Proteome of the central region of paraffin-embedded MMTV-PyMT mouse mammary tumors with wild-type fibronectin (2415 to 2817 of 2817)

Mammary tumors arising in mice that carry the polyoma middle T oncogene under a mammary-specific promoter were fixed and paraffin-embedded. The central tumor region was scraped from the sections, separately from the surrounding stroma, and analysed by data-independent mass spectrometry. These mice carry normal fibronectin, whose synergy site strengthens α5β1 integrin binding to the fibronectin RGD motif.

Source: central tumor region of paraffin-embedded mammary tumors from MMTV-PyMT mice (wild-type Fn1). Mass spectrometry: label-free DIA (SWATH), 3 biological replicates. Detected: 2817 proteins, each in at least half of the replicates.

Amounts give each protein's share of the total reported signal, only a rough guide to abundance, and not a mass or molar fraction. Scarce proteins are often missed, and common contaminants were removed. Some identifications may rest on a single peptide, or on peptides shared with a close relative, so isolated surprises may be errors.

rank	symbol	protein_name	amount (ppm)	detected_in
2415	Ints11	Integrator complex subunit 11	10	2/3
2416	Map1b	Microtubule-associated protein 1B	10	2/3
2417	P4ha2	Prolyl 4-hydroxylase subunit alpha-2	10	2/3
2418	Ndufa11	NADH dehydrogenase [ubiquinone] 1 alpha subcomplex subunit 11	10	3/3
2419	Nln	Neurolysin, mitochondrial	10	2/3
2420	Kpna4/Kpna3	Importin subunit alpha-3	10	2/3
2421	Sp110	Sp110 nuclear body protein	10	2/3
2422	Nipsnap3b	Protein NipSnap homolog 3B	10	2/3
2423	Seh1l	Nucleoporin SEH1	10	3/3
2424	Stat5a/Stat5b	Signal transducer and activator of transcription 5A	10	2/3
2425	Nt5c3b	7-methylguanosine phosphate-specific 5'-nucleotidase	10	3/3
2426	Fbn1	Fibrillin-1	10	2/3
2427	Srsf4	Serine/arginine-rich splicing factor 4	10	3/3
2428	C4bpa	C4b-binding protein	10	2/3
2429	Txlna	Alpha-taxilin	10	2/3
2430	Ssr3	Translocon-associated protein subunit gamma	10	2/3
2431	Pakap	PALM2-AKAP2 fusion protein	10	2/3
2432	Adnp	Activity-dependent neuroprotector homeobox protein	9.9	2/3
2433	Ccn2	CCN family member 2	9.9	2/3
2434	Cnot1	CCR4-NOT transcription complex subunit 1	9.9	2/3
2435	Zfand6	AN1-type zinc finger protein 6	9.8	2/3
2436	Ube2v1	Ubiquitin-conjugating enzyme E2 variant 1	9.8	3/3
2437	Igfbp7	Insulin-like growth factor-binding protein 7	9.8	2/3
2438	Akt1s1	Proline-rich AKT1 substrate 1	9.8	2/3
2439	Mavs	Mitochondrial antiviral-signaling protein	9.8	2/3
2440	Rbm42	RNA-binding protein 42	9.8	2/3
2441	Mrfap1	MORF4 family-associated protein 1	9.7	3/3
2442	Htatip2	Protein HTATIP2	9.7	2/3
2443	Rpf2	Ribosome production factor 2 homolog	9.7	2/3
2444	Exosc8	Exosome complex component RRP43	9.7	2/3
2445	Sil1	Nucleotide exchange factor SIL1	9.7	2/3
2446	Hdgfl2	Hepatoma-derived growth factor-related protein 2	9.6	3/3
2447	Pter	N-acetyltaurine hydrolase	9.6	2/3
2448	Armc10	Armadillo repeat-containing protein 10	9.6	2/3
2449	Pcca	Propionyl-CoA carboxylase alpha chain, mitochondrial	9.6	2/3
2450	Cdk2	Cyclin-dependent kinase 2	9.6	2/3
2451	H2-T23	H-2 class I histocompatibility antigen, D-37 alpha chain	9.6	3/3
2452	Lcmt1	Leucine carboxyl methyltransferase 1	9.6	3/3
2453	Arhgef1	Rho guanine nucleotide exchange factor 1	9.5	2/3
2454	Prkar1a	cAMP-dependent protein kinase type I-alpha regulatory subunit	9.5	3/3
2455	Rigi	Antiviral innate immune response receptor RIG-I	9.5	3/3
2456	Src/Lyn	Proto-oncogene tyrosine-protein kinase Src	9.4	3/3
2457	Mrpl38	Large ribosomal subunit protein mL38	9.4	2/3
2458	Dis3	Exosome complex exonuclease RRP44	9.4	2/3
2459	Coq9	Ubiquinone biosynthesis protein COQ9, mitochondrial	9.4	3/3
2460	Rragd/Rragc	Ras-related GTP-binding protein D	9.4	3/3
2461	Dmbt1	Scavenger receptor cysteine-rich domain-containing protein DMBT1	9.4	2/3
2462	Pacs1	Phosphofurin acidic cluster sorting protein 1	9.4	2/3
2463	Vps26a/Vps26b	Vacuolar protein sorting-associated protein 26A	9.4	2/3
2464	Pld4	5'-3' exonuclease PLD4	9.4	2/3
2465	Cfi	Complement factor I	9.3	2/3
2466	Faf2	FAS-associated factor 2	9.3	2/3
2467	Isg20l2	Interferon-stimulated 20 kDa exonuclease-like 2	9.3	2/3
2468	Pum3	Pumilio homolog 3	9.3	2/3
2469	Metrn	Hypoxia/reoxygenation regulatory factor in astrocytes middle transcript variant	9.3	2/3
2470	RtcA	RNA 3'-terminal phosphate cyclase	9.3	2/3
2471	Plxdc2	Plexin domain-containing protein 2	9.2	2/3
2472	Mrps5	Small ribosomal subunit protein uS5m	9.2	2/3
2473	Galnt7	N-acetylgalactosaminyltransferase 7	9.2	2/3
2474	Plcg2	1-phosphatidylinositol 4,5-bisphosphate phosphodiesterase gamma-2	9.2	2/3
2475	Steap3	Metalloreductase STEAP3	9.2	2/3
2476	Alkbh5	RNA demethylase ALKBH5	9.1	2/3
2477	Vgll4	Transcription cofactor vestigial-like protein 4	9.1	2/3
2478	Aarsd1	Alanyl-tRNA editing protein Aarsd1	9.1	3/3
2479	Ttc1	Tetratricopeptide repeat protein 1	9.1	2/3
2480	Dhrs7b	Dehydrogenase/reductase SDR family member 7B	9.1	2/3
2481	Polr2a	DNA-directed RNA polymerase II subunit RPB1	9	2/3
2482	Ado	2-aminoethanethiol dioxygenase	9	2/3
2483	Prp4k	Serine/threonine-protein kinase PRP4 homolog	9	3/3
2484	Kgd4	Alpha-ketoglutarate dehydrogenase component 4	9	3/3
2485	Septin6	Septin-6	9	2/3
2486	Hat1	Histone acetyltransferase type B catalytic subunit	9	2/3
2487	Laptm4b	Lysosomal-associated transmembrane protein 4B	9	2/3
2488	Ube2h	Ubiquitin-conjugating enzyme E2 H	9	3/3
2489	Rnaseh2c	Ribonuclease H2 subunit C	8.9	3/3
2490	Gtf2a1	Transcription initiation factor IIA subunit 1	8.9	2/3
2491	Rfc1	Replication factor C subunit 1	8.9	2/3
2492	Cd200	OX-2 membrane glycoprotein	8.9	2/3
2493	Cryz	Quinone oxidoreductase	8.9	3/3
2494	Pfdn5	Prefoldin subunit 5	8.8	2/3
2495	Nat10	RNA cytidine acetyltransferase	8.8	2/3
2496	Gatad2b	Transcriptional repressor p66-beta	8.8	2/3
2497	Mtrex	Exosome RNA helicase MTR4	8.8	2/3
2498	Cnp	2',3'-cyclic-nucleotide 3'-phosphodiesterase	8.8	2/3
2499	Mrpl1	Large ribosomal subunit protein uL1m	8.8	2/3
2500	Rrp15	RRP15-like protein	8.8	2/3
2501	Cpox	Oxygen-dependent coproporphyrinogen-III oxidase, mitochondrial	8.7	2/3
2502	Gtf2e2	General transcription factor IIE subunit 2	8.7	2/3
2503	Meltf	Melanotransferrin	8.7	2/3
2504	Sin3a	Paired amphipathic helix protein Sin3a	8.7	2/3
2505	Mta3/Mta2	Metastasis-associated protein MTA3	8.7	3/3
2506	Rabep2	Rab GTPase-binding effector protein 2	8.7	2/3
2507	Noc2l	Nucleolar complex protein 2 homolog	8.7	2/3
2508	Myo18a	Unconventional myosin-XVIIIa	8.6	2/3
2509	Rae1	mRNA export factor	8.6	2/3
2510	Rpa2	Replication protein A 32 kDa subunit	8.6	2/3
2511	Pygm	Glycogen phosphorylase, muscle form	8.6	2/3
2512	Mpdu1	Mannose-P-dolichol utilization defect 1 protein	8.6	2/3
2513	Supt5h	Transcription elongation factor SPT5	8.6	2/3
2514	Etfdh	Electron transfer flavoprotein-ubiquinone oxidoreductase, mitochondrial	8.6	2/3
2515	Mrpl19	Large ribosomal subunit protein bL19m	8.5	2/3
2516	Stn1	CST complex subunit STN1	8.5	2/3
2517	Isy1	Pre-mRNA-splicing factor ISY1 homolog	8.5	2/3
2518	Car6	Carbonic anhydrase 6	8.5	2/3
2519	Rab5b	Ras-related protein Rab-5B	8.5	3/3
2520	C1qtnf1	Complement C1q tumor necrosis factor-related protein 1	8.4	2/3
2521	Git1	ARF GTPase-activating protein GIT1	8.4	2/3
2522	Mccc1	Methylcrotonoyl-CoA carboxylase subunit alpha, mitochondrial	8.4	2/3
2523	Nudt2	Bis(5'-nucleosyl)-tetraphosphatase [asymmetrical]	8.3	3/3
2524	Aldh16a1	Aldehyde dehydrogenase family 16 member A1	8.2	2/3
2525	C1qc	Complement C1q subcomponent subunit C	8.2	2/3
2526	Tsr1	Pre-rRNA-processing protein TSR1 homolog	8.1	2/3
2527	Carnmt1	Carnosine N-methyltransferase	8.1	2/3
2528	Dynlt1	Dynein light chain Tctex-type 1	8.1	2/3
2529	Grn	Progranulin	8.1	2/3
2530	Kdm2a	Lysine-specific demethylase 2A	8.1	2/3
2531	Gigyf2	GRB10-interacting GYF protein 2	8.1	2/3
2532	Polr2h	DNA-directed RNA polymerases I, II, and III subunit RPABC3	8.1	3/3
2533	Ptgr1	Prostaglandin reductase 1	8.1	2/3
2534	Map1s	Microtubule-associated protein 1S	8.1	2/3
2535	Alcam	CD166 antigen	8.1	2/3
2536	Sh3glb1	Endophilin-B1	8	3/3
2537	Mpc2	Mitochondrial pyruvate carrier 2	8	3/3
2538	Rasa1	Ras GTPase-activating protein 1	8	2/3
2539	Get4	Golgi to ER traffic protein 4 homolog	8	2/3
2540	Sfr1	Swi5-dependent recombination DNA repair protein 1 homolog	8	2/3
2541	Grwd1	Glutamate-rich WD repeat-containing protein 1	8	2/3
2542	Pgm2l1	Glucose 1,6-bisphosphate synthase	7.9	2/3
2543	Mrpl23	Large ribosomal subunit protein uL23m	7.9	2/3
2544	Plgrkt	Plasminogen receptor (KT)	7.9	2/3
2545	Tp53bp1	TP53-binding protein 1	7.8	2/3
2546	Rpp38	Ribonuclease P protein subunit p38	7.8	2/3
2547	Nup133	Nuclear pore complex protein Nup133	7.8	2/3
2548	Piezo2	Piezo-type mechanosensitive ion channel component 2	7.8	3/3
2549	Hcls1	Hematopoietic lineage cell-specific protein	7.8	2/3
2550	Arhgap21	Rho GTPase-activating protein 21	7.8	2/3
2551	Gfm1	Elongation factor G, mitochondrial	7.7	2/3
2552	Ipo9	Importin-9	7.7	2/3
2553	Fntb	Protein farnesyltransferase subunit beta	7.7	2/3
2554	Auh	Methylglutaconyl-CoA hydratase, mitochondrial	7.7	2/3
2555	Fuca1	Tissue alpha-L-fucosidase	7.7	2/3
2556	Tp53rkb	EKC/KEOPS complex subunit Tp53rkb	7.7	2/3
2557	Arhgap17	Rho GTPase-activating protein 17	7.6	2/3
2558	Scrn2	Secernin-2	7.6	2/3
2559	Aldh5a1	Succinate-semialdehyde dehydrogenase, mitochondrial	7.5	2/3
2560	Gosr2	Golgi SNAP receptor complex member 2	7.5	3/3
2561	Gorasp1/Gorasp2	Golgi reassembly-stacking protein 1	7.5	3/3
2562	Agk	Acylglycerol kinase, mitochondrial	7.5	2/3
2563	OTTMUSWSBG00059284	Immunity related GTPase family D	7.5	2/3
2564	Atg3	Ubiquitin-like-conjugating enzyme ATG3	7.5	2/3
2565	Btd	Biotinidase	7.5	2/3
2566	Ap2a2	AP-2 complex subunit alpha-2	7.5	2/3
2567	Ptpmt1	Phosphatidylglycerophosphatase and protein-tyrosine phosphatase 1	7.5	2/3
2568	Jpt2	Jupiter microtubule associated homolog 2	7.4	2/3
2569	Smap2	Stromal membrane-associated protein 2	7.4	2/3
2570	Rnf213	E3 ubiquitin-protein ligase RNF213	7.4	2/3
2571	Plcb3	1-phosphatidylinositol 4,5-bisphosphate phosphodiesterase beta-3	7.4	2/3
2572	Abhd5	1-acylglycerol-3-phosphate O-acyltransferase ABHD5	7.3	2/3
2573	Galm	Galactose mutarotase	7.3	2/3
2574	Commd10	COMM domain-containing protein 10	7.3	2/3
2575	Brox	BRO1 domain-containing protein BROX	7.3	2/3
2576	Mthfs		7.3	3/3
2577	Apoo	MICOS complex subunit Mic26	7.3	2/3
2578	Dus3l	tRNA-dihydrouridine(47) synthase [NAD(P)(+)]-like	7.3	2/3
2579	Cmtr1	Cap-specific mRNA (nucleoside-2'-O-)-methyltransferase 1	7.2	2/3
2580	Pigk	GPI-anchor transamidase	7.2	2/3
2581	Gtpbp1	GTP-binding protein 1	7.2	2/3
2582	Rab31	Ras-related protein Rab-31	7.2	2/3
2583	Cadm1	Cell adhesion molecule 1	7.2	2/3
2584	Polr1c	DNA-directed RNA polymerases I and III subunit RPAC1	7.2	2/3
2585	Paip1	Polyadenylate-binding protein-interacting protein 1	7.1	2/3
2586	Nnt	NAD(P) transhydrogenase, mitochondrial	7.1	2/3
2587	Limch1	LIM and calponin homology domains-containing protein 1	7.1	2/3
2588	Arfip2	Arfaptin-2	7.1	2/3
2589	Smarca2	SWI/SNF-related matrix-associated actin-dependent regulator of chromatin subfamily A member 2	7.1	2/3
2590	Snap29	Synaptosomal-associated protein 29	7.1	2/3
2591	Cyp20a1	Cytochrome P450 20A1	7.1	2/3
2592	Vta1	Vacuolar protein sorting-associated protein VTA1 homolog	7.1	2/3
2593	Mrps9	Small ribosomal subunit protein uS9m	7.1	2/3
2594	Pex5	Peroxisomal targeting signal 1 receptor	7	2/3
2595	Ano1	Anoctamin-1	7	2/3
2596	Fkbp10	Peptidyl-prolyl cis-trans isomerase FKBP10	7	3/3
2597	Cobll1	Cordon-bleu protein-like 1	7	2/3
2598	Dis3l2	DIS3-like exonuclease 2	7	2/3
2599	Gatd1	Glutamine amidotransferase-like class 1 domain-containing protein 1	7	2/3
2600	Nploc4	Nuclear protein localization protein 4 homolog	7	3/3
2601	Pds5b	Sister chromatid cohesion protein PDS5 homolog B	6.9	2/3
2602	Galnt3	Polypeptide N-acetylgalactosaminyltransferase 3	6.9	2/3
2603	Myo1b	Unconventional myosin-Ib	6.9	3/3
2604	Stard5	StAR-related lipid transfer protein 5	6.8	2/3
2605	Sfrp1	Secreted frizzled-related protein 1	6.8	2/3
2606	Pds5a	Sister chromatid cohesion protein PDS5 homolog A	6.8	2/3
2607	Ndufc2	NADH dehydrogenase [ubiquinone] 1 subunit C2	6.8	3/3
2608	Champ1	Chromosome alignment-maintaining phosphoprotein 1	6.8	3/3
2609	Mapk14	Mitogen-activated protein kinase 14	6.8	2/3
2610	Thoc6	THO complex subunit 6 homolog	6.8	2/3
2611	Atp5mc2/Atp5mc3/Atp5mc1	ATP synthase F(0) complex subunit C2, mitochondrial	6.8	3/3
2612	Lyplal1	Lysophospholipase-like protein 1	6.7	2/3
2613	Mrpl9	Large ribosomal subunit protein bL9m	6.7	2/3
2614	Mki67	Proliferation marker protein Ki-67	6.7	2/3
2615	Itm2b	Integral membrane protein 2B	6.7	2/3
2616	Hspbp1	Hsp70-binding protein 1	6.6	2/3
2617	Prpsap1	Phosphoribosyl pyrophosphate synthase-associated protein 1	6.6	2/3
2618	Nelfe	Negative elongation factor E	6.6	2/3
2619	Rtn1	Reticulon-1	6.6	2/3
2620	Coil	Coilin	6.5	2/3
2621	Tmtc3	Protein O-mannosyl-transferase TMTC3	6.5	2/3
2622	Osbpl10	Oxysterol-binding protein-related protein 10	6.5	2/3
2623	Pold3	DNA polymerase delta subunit 3	6.5	2/3
2624	Eif2ak2	Interferon-induced, double-stranded RNA-activated protein kinase	6.5	2/3
2625	Basp1	Brain acid soluble protein 1	6.4	2/3
2626	Trip12	E3 ubiquitin-protein ligase TRIP12	6.4	2/3
2627	Pdlim3	PDZ and LIM domain protein 3	6.4	2/3
2628	Lama2	Laminin subunit alpha-2	6.4	3/3
2629	Dnph1	5-hydroxymethyl-dUMP N-hydrolase	6.3	3/3
2630	Serpini1	Neuroserpin	6.3	2/3
2631	Tubb2b	Tubulin beta-2B chain	6.3	2/3
2632	Dhx36	ATP-dependent DNA/RNA helicase DHX36	6.3	2/3
2633	Sart3	Spliceosome associated factor 3, U4/U6 recycling protein	6.3	2/3
2634	Ergic2	Endoplasmic reticulum-Golgi intermediate compartment protein 2	6.2	2/3
2635	Cygb	Cytoglobin	6.2	2/3
2636	Creg1	Protein CREG1	6.2	2/3
2637	Phax	Phosphorylated adapter RNA export protein	6.2	3/3
2638	Rps6ka3	Ribosomal protein S6 kinase alpha-3	6.2	2/3
2639	Srp72	Signal recognition particle subunit SRP72	6.2	2/3
2640	Gla	Alpha-galactosidase A	6.1	2/3
2641	Mrpl22	Large ribosomal subunit protein uL22m	6.1	2/3
2642	Mrc1	Macrophage mannose receptor 1	6.1	3/3
2643	Il1rap	Interleukin-1 receptor accessory protein	6.1	2/3
2644	Smpdl3a	Cyclic GMP-AMP phosphodiesterase SMPDL3A	6.1	2/3
2645	Olfml3	Olfactomedin-like protein 3	6.1	2/3
2646	Pip4k2c	Phosphatidylinositol 5-phosphate 4-kinase type-2 gamma	6.1	2/3
2647	Lyz2	Lysozyme C-2	6.1	2/3
2648	Mrps31	Small ribosomal subunit protein mS31	6.1	2/3
2649	Tst	Thiosulfate sulfurtransferase	6.1	2/3
2650	Gbp2	Guanylate-binding protein 2	6	2/3
2651	Epm2aip1	EPM2A-interacting protein 1	6	2/3
2652	Igkv6-15	Immunoglobulin kappa variable 6-15	6	2/3
2653	Galnt2	Polypeptide N-acetylgalactosaminyltransferase 2	5.9	2/3
2654	Coa3	Cytochrome c oxidase assembly factor 3 homolog, mitochondrial	5.9	2/3
2655	Jmjd8	JmjC domain-containing protein 8	5.9	2/3
2656	A230083G16Rik	Uncharacterized protein	5.9	2/3
2657	Cwc27	Spliceosome-associated protein CWC27 homolog	5.8	2/3
2658	Slirp	SRA stem-loop-interacting RNA-binding protein, mitochondrial	5.8	3/3
2659	Dcaf7	DDB1- and CUL4-associated factor 7	5.8	2/3
2660	Ap3d1	AP-3 complex subunit delta-1	5.8	2/3
2661	Ptpra	Receptor-type tyrosine-protein phosphatase alpha	5.8	2/3
2662	Gphn	Gephyrin	5.8	2/3
2663	Golim4	Golgi integral membrane protein 4	5.8	2/3
2664	Nxf1	Nuclear RNA export factor 1	5.8	2/3
2665	Zbtb8os	Protein archease	5.7	2/3
2666	Itgb3	Integrin beta-3	5.7	3/3
2667	Stx6	Syntaxin-6	5.7	2/3
2668	Nde1/Ndel1	Nuclear distribution protein nudE homolog 1	5.7	2/3
2669	Tubal3	Tubulin alpha chain-like 3	5.7	2/3
2670	Atp6v0a1	V-type proton ATPase 116 kDa subunit a 1	5.7	2/3
2671	Dhx29	ATP-dependent RNA helicase DHX29	5.6	2/3
2672	Xpo5	Exportin-5	5.6	2/3
2673	Fam114a2	Protein FAM114A2	5.6	2/3
2674	Bcl2l13	Bcl-2-like protein 13	5.6	2/3
2675	Eed	Polycomb protein EED	5.6	2/3
2676	Ltbp2	Latent-transforming growth factor beta-binding protein 2	5.6	2/3
2677	Acsf3	Malonate--CoA ligase ACSF3, mitochondrial	5.5	2/3
2678	C8g	Complement component C8 gamma chain	5.5	2/3
2679	Wiz	Protein Wiz	5.5	3/3
2680	Usp4/Usp15	Ubiquitin carboxyl-terminal hydrolase 4	5.5	2/3
2681	Fam98a	Protein FAM98A	5.5	2/3
2682	Ldhd	Probable D-lactate dehydrogenase, mitochondrial	5.5	2/3
2683	Trmt1	tRNA (guanine(26)-N(2))-dimethyltransferase	5.4	2/3
2684	Cnot9	CCR4-NOT transcription complex subunit 9	5.4	2/3
2685	Tssc4	U5 small nuclear ribonucleoprotein TSSC4	5.4	2/3
2686	Setd1a	Histone-lysine N-methyltransferase SETD1A	5.3	2/3
2687	Usp24	Ubiquitin carboxyl-terminal hydrolase 24	5.3	2/3
2688	Appl2	DCC-interacting protein 13-beta	5.3	2/3
2689	Trmt5	tRNA (guanine(37)-N(1))-methyltransferase	5.3	2/3
2690	Prorsd1	Prolyl-tRNA synthetase associated domain-containing protein 1	5.3	2/3
2691	Ubxn7	UBX domain-containing protein 7	5.2	2/3
2692	Rdh11	Retinol dehydrogenase 11	5.2	2/3
2693	Dpyd	Dihydropyrimidine dehydrogenase [NADP(+)]	5.1	2/3
2694	Ciapin1	Anamorsin	5.1	2/3
2695	Ccdc9	Coiled-coil domain-containing protein 9	5	2/3
2696	Krr1	KRR1 small subunit processome component homolog	5	2/3
2697	Ptpn23	Tyrosine-protein phosphatase non-receptor type 23	5	2/3
2698	Gosr1	Golgi SNAP receptor complex member 1	5	2/3
2699	Smap	Small acidic protein	5	3/3
2700	Ca5b	Carbonic anhydrase 5B, mitochondrial	4.9	2/3
2701	Hspa14	Heat shock 70 kDa protein 14	4.9	2/3
2702	Lmf1	Lipase maturation factor 1	4.9	2/3
2703	Nme4	Nucleoside diphosphate kinase, mitochondrial	4.9	2/3
2704	Toe1	Target of EGR1 protein 1	4.9	2/3
2705	Ttc39a	Tetratricopeptide repeat protein 39A	4.9	2/3
2706	Adpgk	ADP-dependent glucokinase	4.8	2/3
2707	Tmx4	Thioredoxin-related transmembrane protein 4	4.8	2/3
2708	Ptcd3	Small ribosomal subunit protein mS39	4.8	2/3
2709	Ighv1-81	Immunoglobulin heavy variable 1-81	4.8	2/3
2710	Col3a1	Collagen alpha-1(III) chain	4.7	2/3
2711	Pwp1	Periodic tryptophan protein 1 homolog	4.7	2/3
2712	Clybl	Citramalyl-CoA lyase, mitochondrial	4.7	2/3
2713	Stk38	Serine/threonine-protein kinase 38	4.7	2/3
2714	Arsb	Arylsulfatase B	4.7	2/3
2715	Nkain4	Sodium/potassium-transporting ATPase subunit beta-1-interacting protein 4	4.7	2/3
2716	Nubp2	Cytosolic Fe-S cluster assembly factor NUBP2	4.7	2/3
2717	Igfals	Insulin-like growth factor-binding protein complex acid labile subunit	4.6	2/3
2718	Erlec1	Endoplasmic reticulum lectin 1	4.6	2/3
2719	Pgm5	Phosphoglucomutase-like protein 5	4.6	2/3
2720	Sco1	Protein SCO1 homolog, mitochondrial	4.6	2/3
2721	gag-pol	Putative gag-pol protein	4.6	2/3
2722	Lysmd2	LysM, putative peptidoglycan-binding, domain containing 2	4.6	2/3
2723	Acad8	Isobutyryl-CoA dehydrogenase, mitochondrial	4.5	2/3
2724	Lnx1	E3 ubiquitin-protein ligase LNX	4.5	2/3
2725	Cdh13	Cadherin-13	4.4	2/3
2726	Tbl3	Transducin beta-like protein 3	4.4	2/3
2727	Scamp2	Secretory carrier-associated membrane protein 2	4.4	2/3
2728	Slc9a1	Sodium/hydrogen exchanger 1	4.3	2/3
2729	Carmil1	F-actin-uncapping protein LRRC16A	4.3	2/3
2730	Fahd2a	Oxaloacetate tautomerase Fahd2a, mitochondrial	4.3	2/3
2731	Ubxn4	UBX domain-containing protein 4	4.3	2/3
2732	Stau1	Double-stranded RNA-binding protein Staufen homolog 1	4.2	2/3
2733	Mmut	Methylmalonyl-CoA mutase, mitochondrial	4.1	2/3
2734	Mia2	Melanoma inhibitory activity protein 2	4.1	2/3
2735	Zbp1	Z-DNA-binding protein 1	4.1	2/3
2736	Glmn	Glomulin	4	2/3
2737	Nckap1l	Nck-associated protein 1-like	4	2/3
2738	Txnrd2/Txnrd1	Thioredoxin reductase 2, mitochondrial	4	2/3
2739	Spint5		4	2/3
2740	Rnaseh2b	Ribonuclease H2 subunit B	4	2/3
2741	Cactin	Splicing factor Cactin	4	2/3
2742	RO60	RNA-binding protein Ro60	3.9	2/3
2743	Ctps2	CTP synthase 2	3.9	2/3
2744	Nrbp1	Nuclear receptor-binding protein	3.8	2/3
2745	Cpt2	Carnitine O-palmitoyltransferase 2, mitochondrial	3.8	2/3
2746	Atp13a1	Endoplasmic reticulum transmembrane helix translocase	3.8	2/3
2747	Mcmbp	Mini-chromosome maintenance complex-binding protein	3.8	2/3
2748	Ncbp1	Nuclear cap-binding protein subunit 1	3.8	2/3
2749	Sntb1	Beta-1-syntrophin	3.8	2/3
2750	Lrp1	Prolow-density lipoprotein receptor-related protein 1	3.8	2/3
2751	Tlr3	Toll-like receptor 3	3.8	2/3
2752	Ogfr	Opioid growth factor receptor	3.7	2/3
2753	Adam17	Disintegrin and metalloproteinase domain-containing protein 17	3.7	2/3
2754	Dock1	Dedicator of cytokinesis protein 1	3.7	2/3
2755	Ahnak2	AHNAK nucleoprotein 2	3.7	2/3
2756	Uros	Uroporphyrinogen-III synthase	3.6	2/3
2757	Commd6	COMM domain-containing protein 6	3.6	2/3
2758	Shtn1	Shootin-1	3.6	2/3
2759	Elac2	Zinc phosphodiesterase ELAC protein 2	3.6	2/3
2760	P2rx4	P2X purinoceptor 4	3.5	2/3
2761	Casp7	Caspase-7	3.5	2/3
2762	Znf512	Zinc finger protein 512	3.5	2/3
2763	Ahdc1	Transcription factor Gibbin	3.5	2/3
2764	Atad2b	ATPase family, AAA domain containing 2B	3.4	2/3
2765	Deptor	DEP domain-containing mTOR-interacting protein	3.4	2/3
2766	Sap30	Histone deacetylase complex subunit SAP30	3.4	2/3
2767	Farp1	FERM, ARHGEF and pleckstrin domain-containing protein 1	3.3	2/3
2768	Sgsh	Mutant heparan N-sulfatase	3.3	2/3
2769	Fermt3	Fermitin family homolog 3	3.3	2/3
2770	Galnt1	Polypeptide N-acetylgalactosaminyltransferase 1	3.3	2/3
2771	Aqr	RNA helicase aquarius	3.3	2/3
2772	Ccs	Copper chaperone for superoxide dismutase	3.2	2/3
2773	Ptp4a1	Protein tyrosine phosphatase type IVA 1	3.2	2/3
2774	Slc7a5	Large neutral amino acids transporter small subunit 1	3.2	2/3
2775	Hmg20a	High mobility group protein 20A	3.2	2/3
2776	Zfp91	E3 ubiquitin-protein ligase ZFP91	3.2	2/3
2777	Nectin1	Nectin-1	3.1	2/3
2778	H2bc12	Histone H2B type 1-K	3.1	2/3
2779	Ints3	Integrator complex subunit 3	3.1	2/3
2780	Dohh	Deoxyhypusine hydroxylase	3.1	2/3
2781	Enah	Protein enabled homolog	3.1	2/3
2782	Mpp1	55 kDa erythrocyte membrane protein	3	2/3
2783	Cacna1d	Voltage-dependent L-type calcium channel subunit alpha-1D	3	2/3
2784	Tbl1xr1/Tbl1x	F-box-like/WD repeat-containing protein TBL1XR1	3	2/3
2785	Myo6	Unconventional myosin-VI	3	2/3
2786	Ube2o	(E3-independent) E2 ubiquitin-conjugating enzyme UBE2O	2.9	2/3
2787	Ylpm1	YLP motif-containing protein 1	2.9	2/3
2788	Vps26c	Vacuolar protein sorting-associated protein 26C	2.9	2/3
2789	Phf3	PHD finger protein 3	2.8	3/3
2790	Fam98c	Family with sequence similarity 98, member C	2.8	2/3
2791	Abcb11	Bile salt export pump	2.8	2/3
2792	Slc30a7	Zinc transporter 7	2.7	2/3
2793	Cstf1	Cleavage stimulation factor subunit 1	2.6	2/3
2794	Pcyt2	Ethanolamine-phosphate cytidylyltransferase	2.5	2/3
2795	Ppp1r8	Nuclear inhibitor of protein phosphatase 1	2.5	2/3
2796	Pik3cg	Phosphatidylinositol 4,5-bisphosphate 3-kinase catalytic subunit gamma isoform	2.5	2/3
2797	Ttc9c	Tetratricopeptide repeat protein 9C	2.4	2/3
2798	Kit	Mast/stem cell growth factor receptor Kit	2.4	2/3
2799	Qpctl	Glutaminyl-peptide cyclotransferase-like protein	2.3	2/3
2800	Add3	Gamma-adducin	2.2	2/3
2801	Vps35l	VPS35 endosomal protein-sorting factor-like	2.2	2/3
2802	Fuom	Fucose mutarotase	2.2	2/3
2803	Pkn1	Serine/threonine-protein kinase N1	2.1	2/3
2804	Prcc	Papillary Renal Cell carcinoma (Translocation-associated)	2.1	2/3
2805	Med23	Mediator of RNA polymerase II transcription subunit 23	2	2/3
2806	Ift172	Intraflagellar transport protein 172 homolog	1.9	2/3
2807	Ptprk	Receptor-type tyrosine-protein phosphatase kappa	1.9	2/3
2808	Ptpn11	Tyrosine-protein phosphatase non-receptor type 11	1.8	2/3
2809	Il18bp	Interleukin-18-binding protein	1.8	2/3
2810	Scd1	Acyl-CoA desaturase 1	1.8	2/3
2811	Fundc2	FUN14 domain-containing protein 2	1.8	2/3
2812	Rp2	Protein XRP2	1.6	2/3
2813	Chrne	Acetylcholine receptor subunit epsilon	1.4	2/3
2814	Nhlrc2	NHL repeat-containing protein 2	1.3	2/3
2815	Dock7	Dedicator of cytokinesis protein 7	1.2	2/3
2816	Napg	Gamma-soluble NSF attachment protein	1.1	2/3
2817	Ndufaf2	NADH dehydrogenase [ubiquinone] 1 alpha subcomplex assembly factor 2	1.1	2/3